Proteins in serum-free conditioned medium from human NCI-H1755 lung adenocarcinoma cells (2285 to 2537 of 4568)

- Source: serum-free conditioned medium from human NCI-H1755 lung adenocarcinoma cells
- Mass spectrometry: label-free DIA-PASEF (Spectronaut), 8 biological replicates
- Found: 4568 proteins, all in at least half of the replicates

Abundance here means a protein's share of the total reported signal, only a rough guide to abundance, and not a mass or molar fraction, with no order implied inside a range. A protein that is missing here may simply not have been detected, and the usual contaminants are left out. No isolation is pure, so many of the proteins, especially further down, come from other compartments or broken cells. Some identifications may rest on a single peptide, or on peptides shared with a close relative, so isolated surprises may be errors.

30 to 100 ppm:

| gene name | protein id | description | usual location |
| --- | --- | --- | --- |
| AAK1 | Q2M2I8 | AP2-associated protein kinase 1 | cell membrane and membrane |
| ABCF2 | Q9UG63 | ATP-binding cassette sub-family F member 2 |  |
| ABHD10 | Q9NUJ1 | Palmitoyl-protein thioesterase ABHD10, mitochondrial | mitochondrion |
| ABRAXAS2 | Q15018 | BRISC complex subunit Abraxas 2 | cytoplasm and nucleus |
| ACAN | P16112 | Aggrecan core protein | secreted and extracellular space |
| ACIN1 | Q9UKV3 | Apoptotic chromatin condensation inducer in the nucleus | nucleus and nucleoplasm |
| ACSL3 | O95573 | Fatty acid CoA ligase Acsl3 | mitochondrion and peroxisome |
| ADAMTS3 | O15072 | A disintegrin and metalloproteinase with thrombospondin motifs 3 | secreted and extracellular space |
| ADM | P35318 | Pro-adrenomedullin | secreted |
| AFDN | P55196 | Afadin | cell junction and adherens junction |
| AGL | P35573 | Glycogen debranching enzyme | cytoplasm |
| AGTRAP | Q6RW13 | Type-1 angiotensin II receptor-associated protein | endoplasmic reticulum and Golgi |
| ANKMY2 | Q8IV38 | Ankyrin repeat and MYND domain-containing protein 2 | cell projection and cilium |
| ANXA4 | P09525 | Annexin A4 | zymogen granule membrane |
| ARF6 | P62330 | ADP-ribosylation factor 6 | cytoplasm and cytosol |
| ARHGEF2 | Q92974 | Rho guanine nucleotide exchange factor 2 | cytoplasm and cytoskeleton |
| ARMC1 | Q9NVT9 | Armadillo repeat-containing protein 1 | cytoplasm and mitochondrion |
| ATG16L1 | Q676U5 | Autophagy-related protein 16-1 | cytoplasm and preautophagosomal structure membrane |
| ATL3 | Q6DD88 | Atlastin-3 | endoplasmic reticulum |
| ATP1B3 | P54709 | Sodium/potassium-transporting ATPase subunit beta-3 | apical cell membrane and basolateral cell membrane |
| ATXN2 | Q99700 | Ataxin-2 | cytoplasm |
| BCAR1 | P56945 | Breast cancer anti-estrogen resistance protein 1 | cell junction and focal adhesion |
| BCL2L13 | Q9BXK5 | Bcl-2-like protein 13 | mitochondrion and nucleus |
| BET1L | Q9NYM9 | BET1-like protein | Golgi |
| BLOC1S2 | Q6QNY1 | Biogenesis of lysosome-related organelles complex 1 subunit 2 | cytoplasm and cytoskeleton |
| BOLA1 | Q9Y3E2 | BolA-like protein 1 | mitochondrion |
| BRK1 | Q8WUW1 | Protein BRICK1 | cytoplasm and cytoskeleton |
| BTF3L4 | Q96K17 | Transcription factor BTF3 homolog 4 |  |
| CACNA2D1 | P54289 | Voltage-dependent calcium channel subunit alpha-2/delta-1 | membrane and cell membrane |
| CAMK2D | Q13557 | Calcium/calmodulin-dependent protein kinase type II subunit delta | cell membrane and sarcolemma |
| CASK | O14936 | Peripheral plasma membrane protein CASK | nucleus and cytoplasm |
| CASP8 | Q14790 | Caspase-8 | cytoplasm and nucleus |
| CBR4 | Q8N4T8 | 3-oxoacyl-[acyl-carrier-protein] reductase | mitochondrion |
| CCDC50 | Q8IVM0 | Coiled-coil domain-containing protein 50 | cytoplasm |
| CEMIP2 | Q9UHN6 | Cell surface hyaluronidase CEMIP2 | cell membrane |
| CFAP58 | Q5T655 | Cilia- and flagella-associated protein 58 | cell projection and cilium |
| CHMP4A | Q9BY43 | Charged multivesicular body protein 4a | cytoplasmic vesicle membrane and late endosome membrane |
| CIAO2A | Q9H5X1 | Cytosolic iron-sulfur assembly component 2A | cytoplasm |
| CKAP5 | Q14008 | Cytoskeleton-associated protein 5 | cytoplasm and cytoskeleton |
| CLIP1 | P30622 | CAP-Gly domain-containing linker protein 1 | cytoplasm and cytoskeleton |
| CLMP | Q9H6B4 | CXADR-like membrane protein | cell junction and tight junction |
| CLPTM1 | O96005 | Putative lipid scramblase CLPTM1 | membrane |
| COMMD5 | Q9GZQ3 | COMM domain-containing protein 5 | cytoplasm and nucleus |
| COPS3 | Q9UNS2 | COP9 signalosome complex subunit 3 | cytoplasm and nucleus |
| COPS7A | Q9UBW8 | COP9 signalosome complex subunit 7a | cytoplasm and nucleus |
| CPSF3 | Q9UKF6 | Cleavage and polyadenylation specificity factor subunit 3 | nucleus |
| CREG1 | O75629 | Protein CREG1 | secreted |
| CRYZL1 | O95825 | Quinone oxidoreductase-like protein 1 | early endosome |
| CUL4A | Q13619 | Cullin-4A |  |
| CUL5 | Q93034 | Cullin-5 | nucleus |
| CXCL2 | P19875 | C-X-C motif chemokine 2 | secreted |
| DCBLD2 | Q96PD2 | Discoidin, CUB and LCCL domain-containing protein 2 | membrane |
| DDRGK1 | Q96HY6 | DDRGK domain-containing protein 1 | endoplasmic reticulum |
| DDX41 | Q9UJV9 | Probable ATP-dependent RNA helicase DDX41 | nucleus and cytoplasm |
| DENND10P1/DENND10 | Q6NSW5 | Putative DENN domain-containing protein 10 B | late endosome |
| DHPS | P49366 | Deoxyhypusine synthase |  |
| DIAPH1 | O60610 | Protein diaphanous homolog 1 | cell membrane and cell projection |
| DLAT | P10515 | Dihydrolipoyllysine-residue acetyltransferase component of pyruvate dehydrogenase complex, mitochondrial | mitochondrion |
| DNAJB11 | Q9UBS4 | DnaJ homolog subfamily B member 11 | endoplasmic reticulum |
| DNAJC10 | Q8IXB1 | DnaJ homolog subfamily C member 10 | endoplasmic reticulum |
| DNAJC2 | Q99543 | DnaJ homolog subfamily C member 2 | nucleus and cytoplasm |
| DNM1 | Q05193 | Dynamin-1 | cell membrane and membrane |
| DPY30 | Q9C005 | Protein dpy-30 homolog | nucleus and Golgi |
| DTD1 | Q8TEA8 | D-aminoacyl-tRNA deacylase 1 | nucleus and cytoplasm |
| DYNC1LI2 | O43237 | Cytoplasmic dynein 1 light intermediate chain 2 | cytoplasm and cytoskeleton |
| EEA1 | Q15075 | Early endosome antigen 1 | cytoplasm and early endosome membrane |
| EGFR | P00533 | Epidermal growth factor receptor | cell membrane and endoplasmic reticulum |
| EIF2B5 | Q13144 | Translation initiation factor eIF2B subunit epsilon | cytoplasm and cytosol |
| ENOSF1 | Q7L5Y1 | Mitochondrial enolase superfamily member 1 | mitochondrion |
| ENPP2 | Q13822 | Autotaxin | secreted |
| EPB41L1 | Q9H4G0 | Band 4.1-like protein 1 | cytoplasm and cytoskeleton |
| EPS8L2 | Q9H6S3 | Epidermal growth factor receptor kinase substrate 8-like protein 2 | cytoplasm and cell projection |
| ERBIN | Q96RT1 | Erbin | cell junction and hemidesmosome |
| FAU | P62861 | Ubiquitin-like FUBI-ribosomal protein eS30 fusion protein | cytoplasm and nucleus |
| FBL | P22087 | rRNA 2'-O-methyltransferase fibrillarin | nucleus and nucleolus |
| FLOT1 | O75955 | Flotillin-1 | cell membrane and endosome |
| FNBP1 | Q96RU3 | Formin-binding protein 1 | cytoplasm and cytoskeleton |
| FNTA | P49354 | Protein farnesyltransferase/geranylgeranyltransferase type-1 subunit alpha |  |
| FOXK1 | P85037 | Forkhead box protein K1 | nucleus and cytoplasm |
| FUCA1 | P04066 | Tissue alpha-L-fucosidase | lysosome |
| GATAD2A | Q86YP4 | Transcriptional repressor p66-alpha | nucleus and chromosome |
| GEMIN6 | Q8WXD5 | Gem-associated protein 6 | nucleus and nucleoplasm |
| GGPS1 | O95749 | Geranylgeranyl pyrophosphate synthase | cytoplasm and perinuclear region |
| GLTP | Q9NZD2 | Glycolipid transfer protein | cytoplasm |
| GNAS | P63092 | Guanine nucleotide-binding protein G(s) subunit alpha isoforms short | cell membrane |
| GNB1L | Q9BYB4 | Guanine nucleotide-binding protein subunit beta-like protein 1 | cytoplasm and nucleus |
| GNE | Q9Y223 | Bifunctional UDP-N-acetylglucosamine 2-epimerase/N-acetylmannosamine kinase | cytoplasm and cytosol |
| GOLGB1 | Q14789 | Golgin subfamily B member 1 | Golgi |
| GOPC | Q9HD26 | Golgi-associated PDZ and coiled-coil motif-containing protein | cytoplasm and Golgi |
| HLA-B | P01889 | HLA class I histocompatibility antigen, B alpha chain | cell membrane and endoplasmic reticulum |
| HMGN1 | P05114 | Non-histone chromosomal protein HMG-14 | nucleus and cytoplasm |
| HSD17B10 | Q99714 | 3-hydroxyacyl-CoA dehydrogenase type-2 | mitochondrion |
| HSPB8 | Q9UJY1 | Heat shock protein beta-8 | cytoplasm and nucleus |
| ICAM1 | P05362 | Intercellular adhesion molecule 1 | membrane |
| IDUA | P35475 | Alpha-L-iduronidase | lysosome |
| IGF2BP3 | O00425 | Insulin-like growth factor 2 mRNA-binding protein 3 | nucleus and cytoplasm |
| IL13RA1 | P78552 | Interleukin-13 receptor subunit alpha-1 | membrane |
| IL17RD | Q8NFM7 | Interleukin-17 receptor D | Golgi and cell membrane |
| ILK | Q13418 | Scaffold protein ILK | cell junction and focal adhesion |
| IRS2 | Q9Y4H2 | Insulin receptor substrate 2 | cytoplasm and cytosol |
| ISCU | Q9H1K1 | Iron-sulfur cluster assembly enzyme ISCU | mitochondrion and cytoplasm |
| ITGAV | P06756 | Integrin alpha-V | cell membrane and cell junction |
| IWS1 | Q96ST2 | Protein IWS1 homolog | nucleus |
| KCNAB2 | Q13303 | Voltage-gated potassium channel subunit beta-2 | cytoplasm and membrane |
| KDM4B | O94953 | Lysine-specific demethylase 4B | nucleus |
| KIF21B | O75037 | Kinesin-like protein KIF21B | cytoplasm and cytoskeleton |
| KLC2 | Q9H0B6 | Kinesin light chain 2 | cytoplasm and cytoskeleton |
| KYAT1 | Q16773 | Kynurenine--oxoglutarate transaminase 1 | cytoplasm and cytosol |
| LAMC2 | Q13753 | Laminin subunit gamma-2 | secreted and extracellular space |
| LARP7 | Q4G0J3 | La-related protein 7 | nucleus and nucleoplasm |
| LIG1 | P18858 | DNA ligase 1 | nucleus |
| LRP5 | O75197 | Low-density lipoprotein receptor-related protein 5 | membrane and endoplasmic reticulum |
| LRP8 | Q14114 | Low-density lipoprotein receptor-related protein 8 | cell membrane and secreted |
| LUZP1 | Q86V48 | Leucine zipper protein 1 | cytoplasm and cytoskeleton |
| MANBA | O00462 | Beta-mannosidase | lysosome |
| MAPK14 | Q16539 | Mitogen-activated protein kinase 14 | cytoplasm and nucleus |
| MEAK7 | Q6P9B6 | MTOR-associated protein MEAK7 | membrane and cytoplasm |
| METAP1 | P53582 | Methionine aminopeptidase 1 | cytoplasm |
| Mgu | P10746 | Uroporphyrinogen-III synthase | cytoplasm and cytosol |
| MMS19 | Q96T76 | MMS19 nucleotide excision repair protein homolog | nucleus and cytoplasm |
| MORC4 | Q8TE76 | MORC family CW-type zinc finger protein 4 | nucleus |
| MRPS23 | Q9Y3D9 | Small ribosomal subunit protein mS23 | mitochondrion |
| MTHFD1L | Q6UB35 | Monofunctional C1-tetrahydrofolate synthase, mitochondrial | mitochondrion |
| MTHFD2 | P13995 | Bifunctional methylenetetrahydrofolate dehydrogenase/cyclohydrolase, mitochondrial | mitochondrion |
| MVD | P53602 | Diphosphomevalonate decarboxylase | cytoplasm |
| NAGLU | P54802 | Alpha-N-acetylglucosaminidase | lysosome |
| NAT10 | Q9H0A0 | RNA cytidine acetyltransferase | nucleus and nucleolus |
| NCK1 | P16333 | SH2/SH3 adapter protein NCK1 | cytoplasm and endoplasmic reticulum |
| NCR3LG1 | Q68D85 | Natural cytotoxicity triggering receptor 3 ligand 1 | cell membrane |
| NCS1 | P62166 | Neuronal calcium sensor 1 | Golgi and postsynaptic density |
| NECTIN1 | Q15223 | Nectin-1 | cell membrane and cell junction |
| NME2P1 | O60361 | Putative nucleoside diphosphate kinase |  |
| NOTCH3 | Q9UM47 | Neurogenic locus notch homolog protein 3 | cell membrane and nucleus |
| NR2C2AP | Q86WQ0 | Nuclear receptor 2C2-associated protein | nucleus |
| NRBF2 | Q96F24 | Nuclear receptor-binding factor 2 | nucleus and cytoplasm |
| NRP2 | O60462 | Neuropilin-2 | membrane and secreted |
| NUDT10/NUDT11 | Q8NFP7 | Diphosphoinositol polyphosphate phosphohydrolase 3-alpha | cytoplasm |
| NUP205 | Q92621 | Nuclear pore complex protein Nup205 | nucleus and nuclear pore complex |
| NUP98 | P52948 | Nuclear pore complex protein Nup98-Nup96 | nucleus and nuclear pore complex |
| OAF | Q86UD1 | Out at first protein homolog |  |
| OARD1 | Q9Y530 | ADP-ribose glycohydrolase OARD1 | nucleus and nucleoplasm |
| OGN | P20774 | Mimecan | secreted and extracellular space |
| OPA1 | O60313 | Dynamin-like GTPase OPA1, mitochondrial | mitochondrion |
| OPLAH | O14841 | 5-oxoprolinase | cytoplasm and cytosol |
| OXSR1 | O95747 | Serine/threonine-protein kinase OSR1 | cytoplasm |
| P4HA2 | O15460 | Prolyl 4-hydroxylase subunit alpha-2 | endoplasmic reticulum |
| PAPOLA | P51003 | Poly(A) polymerase alpha | cytoplasm and nucleus |
| PARN | O95453 | Poly(A)-specific ribonuclease PARN | nucleus and cytoplasm |
| PDCD4 | Q53EL6 | Programmed cell death protein 4 | nucleus and cytoplasm |
| PDE6D | O43924 | Retinal rod rhodopsin-sensitive cGMP 3',5'-cyclic phosphodiesterase subunit delta | cytoplasm and cytosol |
| PDHA1 | P08559 | Pyruvate dehydrogenase E1 component subunit alpha, somatic form, mitochondrial | mitochondrion |
| PDP1 | Q9P0J1 | [Pyruvate dehydrogenase [acetyl-transferring]]-phosphatase 1, mitochondrial | mitochondrion |
| PEX19 | P40855 | Peroxisomal biogenesis factor 19 | cytoplasm and peroxisome |
| PFKL | P17858 | ATP-dependent 6-phosphofructokinase, liver type | cytoplasm |
| PKN2 | Q16513 | Serine/threonine-protein kinase N2 | cytoplasm and nucleus |
| PLCB3 | Q01970 | 1-phosphatidylinositol 4,5-bisphosphate phosphodiesterase beta-3 | cytoplasm and membrane |
| POFUT2 | Q9Y2G5 | GDP-fucose protein O-fucosyltransferase 2 | endoplasmic reticulum and Golgi |
| POLD3 | Q15054 | DNA polymerase delta subunit 3 | cytoplasm and nucleus |
| POLDIP2 | Q9Y2S7 | Polymerase delta-interacting protein 2 | mitochondrion and nucleus |
| POLR2G | P62487 | DNA-directed RNA polymerase II subunit RPB7 | nucleus |
| POLR2L | P62875 | DNA-directed RNA polymerases I, II, and III subunit RPABC5 | nucleus and nucleolus |
| PPIL4 | Q8WUA2 | Peptidyl-prolyl cis-trans isomerase-like 4 | nucleus |
| PPP1R10 | Q96QC0 | Serine/threonine-protein phosphatase 1 regulatory subunit 10 | nucleus and chromosome |
| PPP1R12C | Q9BZL4 | Protein phosphatase 1 regulatory subunit 12C | cytoplasm and cytoskeleton |
| PPP1R8 | Q12972 | Nuclear inhibitor of protein phosphatase 1 | nucleus and cytoplasm |
| PPP6R3 | Q5H9R7 | Serine/threonine-protein phosphatase 6 regulatory subunit 3 | cytoplasm and nucleus |
| PPWD1 | Q96BP3 | Peptidylprolyl isomerase domain and WD repeat-containing protein 1 | nucleus |
| PRCC | Q92733 | Proline-rich protein PRCC | nucleus |
| PRKCA | P17252 | Protein kinase C alpha type | cytoplasm and cell membrane |
| PRP4K | Q13523 | Serine/threonine-protein kinase PRP4 homolog | nucleus and chromosome |
| PRPF31 | Q8WWY3 | U4/U6 small nuclear ribonucleoprotein Prp31 | nucleus and cajal body |
| PTER | Q96BW5 | N-acetyltaurine hydrolase | cytoplasm and cytosol |
| PUS1 | Q9Y606 | Pseudouridylate synthase 1 homolog | mitochondrion and nucleus |
| QPRT | Q15274 | Nicotinate-nucleotide pyrophosphorylase [carboxylating] |  |
| RAB3GAP1 | Q15042 | Rab3 GTPase-activating protein catalytic subunit | cytoplasm and endoplasmic reticulum |
| RAB4A | P20338 | Ras-related protein Rab-4A | membrane and cytoplasm |
| RAB5C | P51148 | Ras-related protein Rab-5C | cell membrane and early endosome membrane |
| RABIF | P47224 | Guanine nucleotide exchange factor MSS4 |  |
| RAD50 | Q92878 | DNA repair protein RAD50 | nucleus and chromosome |
| RAI14 | Q9P0K7 | Ankycorbin | cytoplasm and cytoskeleton |
| RBM12B | Q8IXT5 | RNA-binding protein 12B |  |
| RCOR1 | Q9UKL0 | REST corepressor 1 | nucleus |
| RELA | Q04206 | Transcription factor p65 | nucleus and cytoplasm |
| RMDN3 | Q96TC7 | Regulator of microtubule dynamics protein 3 | mitochondrion and cytoplasm |
| RNF113A | O15541 | E3 ubiquitin-protein ligase RNF113A | nucleus |
| ROCK2 | O75116 | Rho-associated protein kinase 2 | cytoplasm and cell membrane |
| RPL28 | P46779 | Large ribosomal subunit protein eL28 | cytoplasm |
| RPL32 | P62910 | Large ribosomal subunit protein eL32 | cytoplasm |
| RPL36AL | Q969Q0 | Ribosomal protein eL42-like | cytoplasm |
| RPP30 | P78346 | Ribonuclease P protein subunit p30 | nucleus and nucleolus |
| RPUSD2 | Q8IZ73 | Pseudouridylate synthase RPUSD2 |  |
| RRM2B | Q7LG56 | Ribonucleoside-diphosphate reductase subunit M2 B | cytoplasm and nucleus |
| RTCA | O00442 | RNA 3'-terminal phosphate cyclase | nucleus and nucleoplasm |
| RWDD4 | Q6NW29 | RWD domain-containing protein 4 |  |
| S100A4 | P26447 | Protein S100-A4 | secreted and nucleus |
| SCAMP3 | O14828 | Secretory carrier-associated membrane protein 3 | membrane |
| SDF2L1 | Q9HCN8 | Stromal cell-derived factor 2-like protein 1 | endoplasmic reticulum |
| SDHB | P21912 | Succinate dehydrogenase [ubiquinone] iron-sulfur subunit, mitochondrial | mitochondrion |
| SIRT1 | Q96EB6 | NAD-dependent protein deacetylase sirtuin-1 | nucleus and pml body |
| SLIRP | Q9GZT3 | SRA stem-loop-interacting RNA-binding protein, mitochondrial | mitochondrion and nucleus |
| SLK | Q9H2G2 | STE20-like serine/threonine-protein kinase | cytoplasm |
| SMARCE1 | Q969G3 | SWI/SNF-related matrix-associated actin-dependent regulator of chromatin subfamily E member 1 | nucleus |
| SMC2 | O95347 | Structural maintenance of chromosomes protein 2 | nucleus and cytoplasm |
| SNRPB2 | P08579 | U2 small nuclear ribonucleoprotein B'' | nucleus |
| SNX15 | Q9NRS6 | Sorting nexin-15 | cytoplasm and membrane |
| SNX5 | Q9Y5X3 | Sorting nexin-5 | endosome and early endosome |
| SNX9 | Q9Y5X1 | Sorting nexin-9 | cytoplasmic vesicle membrane and cell membrane |
| SORBS3 | O60504 | Vinexin | cell junction and cytoplasm |
| SPPL2C | Q8IUH8 | Signal peptide peptidase-like 2C | endoplasmic reticulum |
| SRPX | P78539 | Sushi repeat-containing protein SRPX | cell surface |
| SRSF5 | Q13243 | Serine/arginine-rich splicing factor 5 | nucleus |
| ST3GAL1 | Q11201 | CMP-N-acetylneuraminate-beta-galactosamide-alpha-2,3-sialyltransferase 1 | Golgi and secreted |
| STAMBPL1 | Q96FJ0 | AMSH-like protease |  |
| STARD7 | Q9NQZ5 | StAR-related lipid transfer protein 7, mitochondrial | mitochondrion |
| STAT3 | P40763 | Signal transducer and activator of transcription 3 | cytoplasm and nucleus |
| STK39 | Q9UEW8 | STE20/SPS1-related proline-alanine-rich protein kinase | cytoplasm and nucleus |
| STRBP | Q96SI9 | Spermatid perinuclear RNA-binding protein | cytoplasm |
| STX4 | Q12846 | Syntaxin-4 | cell membrane and cell projection |
| STXBP1 | P61764 | Syntaxin-binding protein 1 | cytoplasm and cytosol |
| STXBP2 | Q15833 | Syntaxin-binding protein 2 |  |
| SUCLA2 | Q9P2R7 | Succinate--CoA ligase [ADP-forming] subunit beta, mitochondrial | mitochondrion |
| SYMPK | Q92797 | Symplekin | cytoplasm and cytoskeleton |
| TBC1D15 | Q8TC07 | TBC1 domain family member 15 | cytoplasm |
| TBC1D4 | O60343 | TBC1 domain family member 4 | cytoplasm |
| THUMPD1 | Q9NXG2 | THUMP domain-containing protein 1 |  |
| TIMM8B | Q9Y5J9 | Mitochondrial import inner membrane translocase subunit Tim8 B | mitochondrion |
| TLE1 | Q04724 | Transducin-like enhancer protein 1 | nucleus |
| TNPO3 | Q9Y5L0 | Transportin-3 | nucleus and cytoplasm |
| TOR1AIP1 | Q5JTV8 | Torsin-1A-interacting protein 1 | nucleus |
| TP53I3 | Q53FA7 | Quinone oxidoreductase PIG3 |  |
| TPPP3 | Q9BW30 | Tubulin polymerization-promoting protein family member 3 | cytoplasm and cytoskeleton |
| TRA2A | Q13595 | Transformer-2 protein homolog alpha | nucleus |
| TRIP11 | Q15643 | Thyroid receptor-interacting protein 11 | Golgi and cytoplasm |
| TST | Q16762 | Thiosulfate sulfurtransferase | mitochondrion |
| TWF2 | Q6IBS0 | Twinfilin-2 | cytoplasm and cytoskeleton |
| TXNDC9 | O14530 | Thioredoxin domain-containing protein 9 | cytoplasm and nucleus |
| UBAP2 | Q5T6F2 | Ubiquitin-associated protein 2 | nucleus and chromosome |
| UBQLN4 | Q9NRR5 | Ubiquilin-4 | nucleus and cytoplasm |
| UBR4 | Q5T4S7 | E3 ubiquitin-protein ligase UBR4 | cytoplasm and cytoskeleton |
| UBTF | P17480 | Nucleolar transcription factor 1 | nucleus and nucleolus |
| UNC45A | Q9H3U1 | Protein unc-45 homolog A | cytoplasm and perinuclear region |
| USP24 | Q9UPU5 | Ubiquitin carboxyl-terminal hydrolase 24 |  |
| USP9X | Q93008 | Ubiquitin carboxyl-terminal hydrolase 9X | cytoplasm and cytosol |
| UTP4 | Q969X6 | U3 small nucleolar RNA-associated protein 4 homolog | nucleus and nucleolus |
| VAC14 | Q08AM6 | Protein VAC14 homolog | endosome membrane and microsome membrane |
| WARS1 | P23381 | Tryptophan--tRNA ligase, cytoplasmic | cytoplasm |
| WDR43 | Q15061 | WD repeat-containing protein 43 | nucleus and nucleolus |
| WDR45B | Q5MNZ6 | WD repeat domain phosphoinositide-interacting protein 3 | preautophagosomal structure and lysosome |
| WIPF1 | O43516 | WAS/WASL-interacting protein family member 1 | cytoplasmic vesicle and cytoplasm |
| WNK1 | Q9H4A3 | Serine/threonine-protein kinase WNK1 | cytoplasm and nucleus |
| XPO4 | Q9C0E2 | Exportin-4 | cytoplasm and nucleus |
| YME1L1 | Q96TA2 | ATP-dependent zinc metalloprotease YME1L1 | mitochondrion |
| ZBTB8OS | Q8IWT0 | Protein archease |  |